**Polar metabolites detected in honey bee eggs from an Alberta apiary in late June (positive-mode LC-MS)**

Queens in field colonies of a beekeeper near Lethbridge, Alberta, were sampled in late June 2021. Ten young, still-upright eggs were pooled per tube. Water-soluble metabolites were recovered from a two-phase methanol/MTBE extraction and analysed by reversed-phase LC-MS in positive ion mode, with names assigned by database search.

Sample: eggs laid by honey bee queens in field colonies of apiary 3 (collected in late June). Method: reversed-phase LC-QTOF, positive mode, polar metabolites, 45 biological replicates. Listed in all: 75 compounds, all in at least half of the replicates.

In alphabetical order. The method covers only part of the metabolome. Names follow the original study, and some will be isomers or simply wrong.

- 1-Aminocyclopropane-1-carboxylic acid
- 2-Amino-1-phenylethanol
- 2-Deoxy-2,3-dehydro-N-acetylneuraminic acid
- 3'-AMP
- 3-Hydroxyproline
- 4-Guanidinobutyric acid
- 4-Hydroxybenzaldehyde
- 5-Aminopentanoic acid
- 8-Hydroxy-2'-deoxyguanosine
- 8-Oxo-dGMP
- Aminoisobutyric acid
- Anserine
- Arabitol
- Betaine
- CDP-choline
- Cinnamic acid
- Citrulline
- Cysteine-glutathione disulfide
- Deoxyadenosine
- Deoxyfructosyllysine
- Dimethylarginine
- Fructosyl-proline
- Galactose
- gamma-Glutamylglutamine
- Glutamylarginine
- Glutamylaspartic acid
- Glutamylphenylalanine
- Glycerophosphocholine
- Hexadecenoic acid
- Hexose phosphate
- Hydroxycinnamic acid
- Hypoxanthine
- Imidazolepropionic acid
- Isoleucine
- Isorhamnetin 3-rutinoside
- Kaempferol 3-glucoside-3''-rhamnoside
- Kaempferol 3-O-rhamnopyranosyl(1-2)-galactopyranoside-7-O-glucopyranoside
- Kestose
- LPC 18:1
- Lysine
- Lysylthreonine
- Melibiose
- Methionine
- Methylxanthine
- myo-Inositol
- N-Fructosyltyrosine
- N-Oleoyltyrosine
- N6,N6,N6-Trimethyllysine
- N6,N6-Dimethyllysine
- N6-Methyllysine
- N6-Succinyladenosine
- NAD+
- Nicotinic acid
- Peltatoside
- Phosphoarginine
- Phosphocholine
- Pipecolic acid
- Proline
- S-Adenosylmethionine
- S-Methylmethionine
- Serine
- Sorbitol
- Soyasaponin I
- Spermidine
- Spermine
- Stachyose
- Sucrose
- Threonine
- Thymine
- Trigonelline
- UDP
- Uracil
- Urocanic acid
- Valylglutamic acid
- Valylhydroxyproline

Several compounds, including flavonoid glycosides, 1-aminocyclopropane-1-carboxylic acid and soyasaponin I, are plant metabolites that likely reach the egg through the queen's worker-supplied diet. Because identifications come from spectral database matching, individual names are provisional.